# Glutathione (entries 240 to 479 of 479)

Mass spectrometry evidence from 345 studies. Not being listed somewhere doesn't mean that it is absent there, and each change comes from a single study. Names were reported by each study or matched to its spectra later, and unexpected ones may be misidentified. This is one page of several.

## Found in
- tumor-associated myeloid cells (Mus musculus) | 1 study
- blood CD8+ T cells (Mus musculus) | 1 study
- spleen and lymph node CD8+ T cells (Mus musculus) | 1 study
- eye organoids (Mus musculus) | 1 study
- embryonic fibroblasts (Mus musculus) | 1 study
- choroid plexus (Mus musculus) | 1 study
- peripheral blood mononuclear cells (Mus musculus) | 1 study
- spleen macrophages (Mus musculus) | 1 study
- liver macrophages (Mus musculus) | 1 study
- dorsal root ganglion (Mus musculus) | 1 study
- cultured kidney cells (Mus musculus) | 1 study
- fetal brain (Mus musculus) | 1 study
- fetal heart (Mus musculus) | 1 study
- fetal liver (Mus musculus) | 1 study
- placenta (Mus musculus) | 1 study
- HY19636 cells (Mus musculus) | 1 study
- MEL cells (Mus musculus) | 1 study
- erythroid progenitor cells (Mus musculus) | 1 study
- cecum (Mus musculus) | 1 study
- embryonic liver (Mus musculus) | 1 study
- colon mucosa (Mus musculus) | 1 study
- extraocular muscle (Mus musculus) | 1 study
- CAR-T cells (Mus musculus) | 1 study
- CD8 CAR-T cells (Mus musculus) | 1 study
- bladder (Mus musculus) | 1 study
- pancreas (Mus musculus) | 1 study
- thymus (Mus musculus) | 1 study
- tongue (Mus musculus) | 1 study
- microglia (Mus musculus) | 1 study
- stomach contents (Mus musculus) | 1 study
- proximal small intestine contents (Mus musculus) | 1 study
- white adipose tissue (Mus musculus) | 1 study
- amygdala (Mus musculus) | 1 study
- bone marrow-derived macrophages (Mus musculus with Escherichia coli) | 1 study
- Pfa1 cells (Mus musculus) | 1 study
- extensor digitorum longus muscle (Mus musculus) | 1 study
- soleus muscle (Mus musculus) | 1 study
- lung tumor-derived cell lines (Mus musculus) | 1 study
- MPNST cell lines (Mus musculus) | 1 study
- 3T3-L1 cells (Mus musculus) | 1 study
- HY15549 cells (Mus musculus) | 1 study
- natural killer cells (Mus musculus) | 1 study
- astrocytes (Mus musculus) | 1 study
- small cell lung cancer cells (Mus musculus) | 1 study
- T cells (Mus musculus) | 1 study
- skeletal muscle (Oryctolagus cuniculus) | 1 study
- gonad (Palaemon serratus) | 1 study
- muscle (Palaemon serratus) | 1 study
- nervous gland (Palaemon serratus) | 1 study
- infected red blood cells (Plasmodium falciparum) | 1 study
- edible part (Prunus persica) | 1 study
- brain (Rattus norvegicus) | 1 study
- retina (Rattus norvegicus) | 1 study
- blood plasma (Rattus norvegicus) | 1 study
- blood serum (Rattus norvegicus) | 1 study
- esophageal epithelium (Rattus norvegicus) | 1 study
- cortex (Rattus norvegicus) | 1 study
- gastrocnemius muscle (Rattus norvegicus) | 1 study
- skeletal muscle (vastus lateralis) (Rattus norvegicus) | 1 study
- kidney (Rattus norvegicus) | 1 study
- adrenal gland (Rattus norvegicus) | 1 study
- colon (Rattus norvegicus) | 1 study
- spleen (Rattus norvegicus) | 1 study
- ovary (Rattus norvegicus) | 1 study
- small intestine (Rattus norvegicus) | 1 study
- brown adipose tissue (Rattus norvegicus) | 1 study
- white adipose tissue (Rattus norvegicus) | 1 study
- vena cava (Rattus norvegicus) | 1 study
- cerebral cortex (Rattus norvegicus) | 1 study
- right atrium (Rattus norvegicus) | 1 study
- cultured cells (Salmonella enterica) | 1 study
- adult female worms (Schistosoma mansoni) | 1 study
- cultured cells (Sinorhizobium meliloti) | 1 study
- edible part (Solanum lycopersicum) | 1 study
- edible part (Solanum tuberosum) | 1 study
- edible part (Spinacia oleracea) | 1 study
- skeletal muscle (Sus scrofa) | 1 study
- flag leaf (Triticum aestivum) | 1 study
- cultured cells (Trypanosoma brucei brucei) | 1 study
- tadpole (Xenopus tropicalis) | 1 study
- tail (Xenopus tropicalis) | 1 study
- whole tadpole (Xenopus tropicalis) | 1 study
- endosperm (Zea mays) | 1 study
- kernel (Zea mays) | 1 study
- leaf (Zea mays) | 1 study
- leaf (Zea mays with Cochliobolus heterostrophus) | 1 study
- edible part (Zea mays) | 1 study
- open ocean surface seawater (microbial community) | 1 study
- coastal seawater (microbial community) | 1 study
- open ocean seawater (microbial community) | 1 study
- seawater (microbial community) | 1 study
- lake water column (microbial community) | 1 study

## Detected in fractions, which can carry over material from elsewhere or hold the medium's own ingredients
- cultured cells, culture medium (Escherichia coli) | 2 studies
- cultured cells, culture medium (Acutalibacter muris) | 1 study
- cultured cells, culture medium (Akkermansia muciniphila) | 1 study
- egg, polar extract (Apis mellifera) | 1 study
- cultured cells, culture medium (Bacteroides caecimuris) | 1 study
- cultured cells, culture medium (Bifidobacterium animalis) | 1 study
- cultured cells, culture medium (Blautia coccoides) | 1 study
- cultured cells, culture medium (Clostridium innocuum) | 1 study
- cultured cells, culture medium (Enterocloster clostridioformis) | 1 study
- cultured cells, culture medium (Enterococcus faecalis) | 1 study
- cultured cells, culture medium (Flavonifractor plautii) | 1 study
- breast milk, fat fraction (Homo sapiens) | 1 study
- breast milk, skim fraction (Homo sapiens) | 1 study
- cardiac fibroblasts, culture medium (Homo sapiens) | 1 study
- neural progenitor cells, culture medium (Homo sapiens) | 1 study
- cultured cells, culture medium (Muribaculum intestinale) | 1 study
- heart interstitial fluid, interstitial fluid (Mus musculus) | 1 study
- liver interstitial fluid, interstitial fluid (Mus musculus) | 1 study
- mesenchymal stem cells, cytosol (Mus musculus) | 1 study
- mesenchymal stem cells, mitochondria (Mus musculus) | 1 study
- culture medium (Mus musculus) | 1 study
- reactor water, culture medium (microbial community) | 1 study

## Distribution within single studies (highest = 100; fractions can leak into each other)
- Mus musculus: cerebral cortex 100, basal ganglia 89, hippocampus 76, cerebellum 63, down to midbrain 36
- Mus musculus: liver 100, lung 29, heart 21, kidney 7
- Mus musculus: liver interstitial fluid interstitial fluid 100, heart interstitial fluid interstitial fluid 7, lung interstitial fluid interstitial fluid 1, kidney interstitial fluid interstitial fluid 1

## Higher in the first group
- human A375 melanoma cells | ranolazine vs no ranolazine in vemurafenib-resistant cells | 1.7x (n=4)
- human A549 lung cancer cells with doxycycline-inducible NRF2 shRNA and shRNA-resistant full-length NRF2 | doxycycline (endogenous NRF2 knockdown, full-length NRF2 rescue) vs no doxycycline | 2.9x (n=4)
- biofilms of Escherichia coli grown for 72 h in CFA medium | 0.15% MgSO4 vs 0.01% MgSO4 | 7.6x (n=5)
- biofilms of Escherichia coli grown for 72 h in CFA medium | 0.25% MgSO4 vs 0.01% MgSO4 | 5x (n=5)
- biofilms of Escherichia coli grown for 72 h in CFA medium | 0.40% MgSO4 vs 0.01% MgSO4 | 5.8x (n=5)
- biofilms of Escherichia coli grown for 72 h in CFA medium | 0.50% MgSO4 vs 0.01% MgSO4 | 6.5x (n=5)
- blood plasma of mice | 11 Gy irradiation vs not irradiated, saline-infused | 2x (n=4)
- plasma of adult mice | Dp16 vs wild type | 3.1x (n=10)
- plasma of adult mice | Dp16-2xIfnrs vs wild type | 2.4x (n=10)
- serum of C57BL/6J mice bearing orthotopic PDAC tumors | metronidazole vs untreated | 2.6x (n=5)
- mouse bone marrow-derived macrophages | LPS (24 h) vs untreated, in Nos2 knockout | 1.8x (n=5)
- bone marrow-derived macrophages from mice | killed Listeria innocua (4 h) vs untreated | 1.7x (n=4)
- cecum tissue of 8-week-old female C57BL/6J mice | ampicillin vs vehicle, both with mock gavage | 3.3x (n=5)
- intracellular metabolites of Sinorhizobium meliloti Rm2011 cells grown in M9 minimal medium with sucrose | pSymA deletion vs wild type | 2.6x (n=5)
- intracellular metabolites of Sinorhizobium meliloti Rm2011 cells grown in M9 minimal medium with sucrose | pSymA and pSymB double deletion vs wild type | 2.6x (n=5)
- Saccharomyces cerevisiae cells grown in YPAD medium | concanamycin A vs DMSO, wild-type | 2.2x (n=4)
- Saccharomyces cerevisiae cells grown in YPAD medium | gem1 knockout vs wild-type, both DMSO | 2.9x (n=4)
- culture supernatant of Clostridium innocuum grown anaerobically in modified BHI broth vs uninoculated modified BHI broth processed like culture supernatants | Clostridium innocuum culture vs uninoculated medium | 29x (n=4)
- culture supernatant of Bacteroides caecimuris grown anaerobically in modified BHI broth vs uninoculated modified BHI broth processed like culture supernatants | Bacteroides caecimuris culture vs uninoculated medium | 50x (n=4)
- culture supernatant of Lactobacillus reuteri grown anaerobically in modified BHI broth vs uninoculated modified BHI broth processed like culture supernatants | Limosilactobacillus reuteri culture vs uninoculated medium | 3x (n=4)
- culture supernatant of Enterococcus faecalis grown anaerobically in modified BHI broth vs uninoculated modified BHI broth processed like culture supernatants | Enterococcus faecalis culture vs uninoculated medium | 84x (n=4); this study has 7 more such comparisons
- mouse embryonic fibroblasts | Pten knockout vs wild type | 4x (n=3)
- mouse Fh1-/- kidney-derived cell clones CL1 and CL19 vs mouse Fh1fl/fl kidney-derived cells | Fh1 knockout vs Fh1fl/fl, both with non-targeting siRNA | 1.7x (n=5)
- flag leaves of stay-green bread wheat genotype | high temperature vs control temperature, 10 days | 1.6x (n=6)
- heart tissue of mice | SLU-PP-915 vs vehicle, both after transverse aortic constriction | 2.4x (n=5)
- human HT1080 fibrosarcoma cells | methionine removal vs methionine present, both cystine-deprived | 2.9x (n=3)
- mouse HY15549 iSNAT2 KPC pancreatic cancer cells (endogenous Slc38a2 deleted, dox-inducible human SLC38A2) | SNAT2 knockout (no doxycycline) vs SNAT2 re-expressed (doxycycline) | 4.1x (n=5)
- intestinal epithelial cells from the proximal small intestine of adult Dars2 fl/fl mice | Dars2 knockout vs control, both Dars2 fl/fl mice given tamoxifen | 2.5x (n=8)
- intestine of adult zebrafish | antimicrobials vs untreated control | 1.6x (n=8)
- kidney cortex of adult male C57BL/6 mice | TRACK transgenic vs wild type, both on regular chow | 3.9x (n=4)
- Fh1 floxed mouse kidney epithelial cells expressing Cas9 | Fh1 knockout vs Fh1 floxed, both with Cas9 only | 2.2x (n=3)
- Fh1 floxed mouse kidney epithelial cells expressing Cas9 | Fh1 knockout vs Fh1 floxed, both with Cas9 only | 2.3x (n=3)
- liver of adult male C57BL/6J mice | CSF1-Fc vs saline, both after 24 h fast | 1.9x (n=4)
- liver of adult male C57BL/6 mice | daytime feeding vs night feeding, collected at ZT11 | 1.9x (n=3)
- liver of adult male and female C57BL/6J mice | high-fat diet vs normal chow diet | 1.7x (n=39)
- lungs of 10-week-old female db/db mice | ozone (2 ppm, 3 h) vs room air in db/db mice | 2x (n=8)
- microdissected lung airways of adult female BALB/c mice | house dust mite sensitization vs saline, filtered air | 3.7x (n=8)
- human MDA-MB-231 breast cancer cells | p38 gamma knockdown vs scrambled control | 1.5x (n=10)
- mother bulbs of field-grown Corydalis yanhusuo | maturity period vs expansion period | 8800x (n=3)
- culture medium of Pfa1 mouse embryonic fibroblast cells | tamoxifen plus ferrostatin-1 vs tamoxifen alone (72 h) | 2.2x (n=5)
- donated human platelet concentrates in plasma | 4 °C with agitation vs 22 °C with agitation, day 7 of storage | 5.1x (n=8)
- donated human platelet concentrates in plasma | 4 °C with agitation vs 22 °C with agitation, day 14 of storage | 3.5x (n=8)
- donated human platelet concentrates in plasma | 4 °C without agitation vs 22 °C with agitation, day 7 of storage | 4.7x (n=8)
- donated human platelet concentrates in plasma | 4 °C without agitation vs 22 °C with agitation, day 14 of storage | 4.4x (n=8)
- right ventricular free wall of adult male rats | monocrotaline with vehicle vs control | 2.3x (n=10)
- roots of six-month-old potted Haloxylon salicornicum seedlings | 15 days of water withholding vs well-watered control | 8.5x (n=4)
- shoots of six-month-old potted Haloxylon salicornicum seedlings | 15 days of water withholding vs well-watered control | 6.7x (n=4)
- shoots of six-month-old potted Haloxylon salicornicum seedlings | rewatering for 15 days after drought vs well-watered control | 52x (n=4)
- small intestine of adult mice | cysteine-rich diet vs purified control diet | 1.6x (n=7)
- son bulbs of field-grown Corydalis yanhusuo | maturity period vs expansion period | 72x (n=3)
- spleen of aged C57BL/6 mice | Berkeley sickle cell disease model vs wild type | 1.7x (n=8)
- CD3/CD28-activated OT-1 T cells from mouse splenocytes | E8I-Cre ATF4 transgene expression vs no-Cre control | 1.7x (n=4)

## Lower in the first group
- mouse 3T3-L1 cells | Idh3b siRNA vs control siRNA, day 7 of differentiation | 6.3x (n=3)
- mouse 4T1 breast cancer cells | 4T1-SkM subline vs parental 4T1 | 2.3x (n=3)
- human 786-M2A clear cell renal carcinoma metastatic cells cultured in Plasmax with 2.5% FBS vs human HK2 renal proximal tubule epithelial cells cultured in Plasmax with 2.5% FBS | 786-M2A ccRCC cells vs HK2 renal epithelial cells | 1.6x (n=12)
- human A375 melanoma cells | vemurafenib-resistant vs parental | 3.6x (n=4)
- human A549 lung adenocarcinoma cells | amlodipine vs DMSO vehicle | 2.2x (n=12)
- serum of adult male C57BL/6J mice | continuous isoflurane anesthesia vs cervical dislocation | 6.3x (n=7)
- serum of adult male C57BL/6J mice | ketamine anesthesia vs cervical dislocation | 9.1x (n=7)
- serum of adult male C57BL/6J mice | pentobarbital anesthesia vs cervical dislocation | 3.1x (n=7)
- serum of adult mice | TgLC vs TgL mice after tamoxifen, both fed | 1.9x (n=4)
- serum of adult mice after cecal ligation and puncture vs serum of adult mice after sham surgery | cecal ligation and puncture vs sham surgery, both gavaged with 12C-serine | 3.9x (n=4)
- bone marrow-derived macrophages from mice, cultured with L929-conditioned medium | LPS priming and ATP stimulation vs untreated | 32x (n=4)
- human iPSC-derived brain organoids | PTEN, TP53, CDKN2A and CDKN2B knockout vs wild type, both 4 months old | 1.9x (n=5)
- human BT-474 breast cancer cells (intracellular metabolites) | 5 uM Fasnall vs untreated | 2.1x (n=3)
- human BT-474 breast cancer cells (intracellular metabolites) | 40 uM Fasnall vs untreated | 5.8x (n=3)
- OT-I CD8+ T cells from mouse spleen and lymph nodes, activated in culture with anti-CD3 and anti-CD28 | GOT1 knockout vs wild type, activated for 24 h | 1.7x (n=3)
- activated splenic naive CD8+ T cells from male C57BL/6J mice, cultured with anti-CD3, anti-CD28 and IL-2 for 24 h | G6pd knockout vs G6pd control | 160x (n=3)
- cerebrospinal fluid of CD-1 mice | methotrexate (24 h) vs control | 1.7x (n=6)
- colon tissue of TIGAR-floxed mice | intestinal epithelium-specific TIGAR knockout vs wild type, both with DSS | 6.6x (n=3)
- Saccharomyces cerevisiae cells grown in YPAD medium | rapamycin vs DMSO, gem1 knockout | 3.4x (n=4)
- Saccharomyces cerevisiae cells grown in synthetic complete medium | GSH1 deletion vs wild type | 370x (n=5)
- met6 knockout Saccharomyces cerevisiae CEN.PK cells | 2 h methionine removal vs 0 h (methionine-supplemented) | 2.7x (n=3)
- met6 knockout Saccharomyces cerevisiae CEN.PK cells | 4 h methionine removal vs 0 h (methionine-supplemented) | 2.8x (n=3)
- met6 knockout Saccharomyces cerevisiae CEN.PK cells | 15 h methionine removal vs 0 h (methionine-supplemented) | 2.3x (n=3)
- SAM1 SAM2 double-knockout Saccharomyces cerevisiae cells (CEN.PK) | 2 h after SAM withdrawal vs 0 h | 2.4x (n=3)
- SAM1 SAM2 double-knockout Saccharomyces cerevisiae cells (CEN.PK) | 4 h after SAM withdrawal vs 0 h | 4.4x (n=3)
- SAM1 SAM2 double-knockout Saccharomyces cerevisiae cells (CEN.PK) | 6 h after SAM withdrawal vs 0 h | 2.9x (n=3)
- SAM1 SAM2 double-knockout Saccharomyces cerevisiae cells (CEN.PK) | 15 h after SAM withdrawal vs 0 h | 2.2x (n=3)
- Bacillus subtilis CU1065 cells grown in LB | 0.15 mM MnCl2 for 60 min vs untreated, yqgC sodA deletion | 2.2x (n=3)
- gastrocnemius muscle of 4-month-old male C57BL/6J mice | Lewis lung carcinoma tumor-bearing vs control | 1.5x (n=4)
- gonads of adult male Palaemon serratus prawns vs gonads of adult female Palaemon serratus prawns | male vs female gonads | 8.3x (n=10)
- human HCT-116 colorectal cancer cells, aqueous-phase metabolite extract | hypoxia (2% O2) vs normoxia (21% O2) | 9.7x (n=10)
- human HCT-116 colorectal cancer cells, aqueous-phase metabolite extract | anoxia (0.1% O2) vs normoxia (21% O2) | 5.8x (n=10)
- heart tissue of mice | CHCHD10 S55L mutant vs wild type at 125 days | 2x (n=6)
- human HT1080 fibrosarcoma cells | cystine deprivation vs complete medium | 21x (n=3)
- HY19636 mouse pancreatic ductal adenocarcinoma cells | DRP-104 vs untreated | 2.2x (n=3)
- magnetically purified Plasmodium falciparum 3D7 trophozoite-infected human red blood cells vs uninfected human red blood cells | P. falciparum-infected vs uninfected red blood cells, both untreated | 4x (n=3, technical repeats)
- purified 3D7 Plasmodium falciparum-infected human red blood cells | MMV1091186 (10x IC50, 2.5 h) vs no drug | 1.6x (n=3)
- MACS-purified trophozoite-stage Plasmodium falciparum 3D7 infected red blood cells | ZY19489 (10x IC50, 2.5 h) vs no drug | 2.8x (n=3)
- J774A.1 mouse macrophage cells | 6Pgd knockdown vs empty vector control | 4.2x (n=5)
- human JHOC5 ovarian cancer cells with doxycycline-inducible FDX2 knockout | FDX2 loss (doxycycline withdrawal for 5 days) vs FDX2 expressed (with doxycycline) | 2.9x (n=4)
- human Kuramochi ovarian cancer cells adapted to 320 uM olaparib vs human Kuramochi ovarian cancer cells, drug-naive parental | olaparib-resistant (T320) vs drug-naive parental, both off drug | 1.9x (n=3)
- whole 5 dpf zebrafish larvae (pools of 10) | CID661578 (10 µM, 24 h) vs DMSO | 2.2x (n=6)
- leaves of 14-day-old maize plants | Cochliobolus heterostrophus inoculation vs mock, both at 28°C | 3x (n=6)
- liver of adult female BALB/c mice | 4T1 breast cancer (14 days) vs sham, in wild type | 1.6x (n=5)
- liver of adult mice fed a high-fat diet for 16 weeks | Mul1 knockout vs wild type, both on high-fat diet | 2.1x (n=4)
- liver of male C57BL/6NCrl mice | 24-month-old vs 3-month-old | 1.5x (n=7)
- cytosolic fraction of mouse bone marrow mesenchymal stem cells, cultured | hypoxia vs normoxia | 2.1x (n=4)
- human MiaPaCa-2 pancreatic cancer cells | adaptation to 25 uM cystine for 4 weeks vs control | 1.6x (n=3)
- human monocyte-derived macrophages differentiated with M-CSF | Leishmania donovani infection (36 h) vs uninfected | 11x (n=5)
- particulate microbial community from surface seawater (15 m) of the North Pacific Subtropical Gyre | 02:00 vs 14:00 sampling time | 1.7x (n=17)
- Pfa1 mouse embryonic fibroblast cells | tamoxifen-induced GPX4 knockout (48 h) vs untreated | 2.3x (n=5)
- culture medium of Pfa1 mouse embryonic fibroblast cells | tamoxifen-induced GPX4 knockout (48 h) vs untreated | 5.1x (n=5)
- culture medium of Pfa1 mouse embryonic fibroblast cells | tamoxifen-induced GPX4 knockout (72 h) vs untreated | 2.1x (n=5)
- differentiated mouse podocyte cell line cells | Tug1 knockdown vs pLKO control | 2x (n=3)
- human A+ erythrocyte cultures (pellets) | Babesia divergens infection vs uninfected | 4.8x (n=5)
- leukodepleted packed red blood cells from healthy adult donors in ACD-A/AS-3 additive solution, cold-stored | 42 days of cold storage vs 1 day | 4.8x (n=6)
- right ventricular free wall of adult male rats | SC144 vs vehicle, both in monocrotaline rats | 2.6x (n=10)
- cooked pectoralis profundus muscle of Black Angus cattle | pasture-finished vs grain-finished | 2.1x (n=18)
- small cell lung cancer cells derived from Rb1/Trp53 floxed (RP) mouse tumours | ASCL1-high neuroendocrine floaters vs ASCL1-low non-neuroendocrine stickers | 8.6x (n=10)
- spleen of mice | 9 Gy irradiation vs not irradiated, both iron-infused | 1.8x (n=5)
- spleen of mice | 10 Gy irradiation vs not irradiated, both iron-infused | 2.7x (n=5)
- spleen of mice | 11 Gy irradiation vs not irradiated, both iron-infused | 1.8x (n=5)
- human WM88 melanoma cells (BRAF-mutated, PLX4720-sensitive) | PLX4720 (8 µM, 24 h) vs DMSO | 10x (n=5)

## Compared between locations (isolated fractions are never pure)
- Mus musculus | kidney vs liver | 3.1x lower (n=3)
- Mus musculus | kidney vs heart | 4.5x lower (n=8)
- Mus musculus interstitial fluid | kidney vs heart interstitial fluid | 44x lower (n=8)
- Mus musculus | liver vs heart | 3.8x higher (n=8)
- Mus musculus interstitial fluid | liver vs heart interstitial fluid | 8.5x higher (n=8)
- Mus musculus interstitial fluid | lung vs heart interstitial fluid | 5.5x lower (n=8)
- brain regions of 92-week-old wild-type C57BL/6N mice | olfactory bulb vs cerebral cortex | 2x lower (n=15)
- Corydalis yanhusuo | son bulb vs mother bulb, expansion period | 1000x higher (n=3)